# RPL18A – 60S ribosomal protein L18a, Chlorocebus sabaeus

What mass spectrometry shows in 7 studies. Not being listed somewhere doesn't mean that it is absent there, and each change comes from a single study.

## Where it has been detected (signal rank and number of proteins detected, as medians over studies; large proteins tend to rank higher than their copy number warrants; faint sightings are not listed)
- COS-7 cells	no. 240 of 7900 (1 study)
- Vero E6 cells	no. 390 of 5100 (2 studies, 220 to 560)
- Vero E6 cells (Chlorocebus sabaeus with Severe acute respiratory syndrome coronavirus 2)	no. 350 of 2900 (6 studies, 150 to 700)